Oryza sativa PRXIIE-2 – Peroxiredoxin-2E-2, chloroplastic

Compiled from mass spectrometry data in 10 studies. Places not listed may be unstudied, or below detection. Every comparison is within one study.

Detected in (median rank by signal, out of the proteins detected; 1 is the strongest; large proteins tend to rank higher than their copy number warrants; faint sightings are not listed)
  leaf	rank 84 of 4500 (8 studies, middle half 52 to 520)
  seedling	rank 170 of 4200 (1 study)
  leaf (Oryza sativa with Schizotetranychus oryzae)	rank 62 of 510 (1 study)
  leaf (Oryza sativa with Magnaporthe oryzae)	rank 150 of 2300 (1 study)
  shoot (Oryza sativa with Rhizoctonia solani)	rank 840 of 4300 (1 study)
  shoot	rank 960 of 4300 (1 study)
  seed	rank 2100 of 6000 (1 study)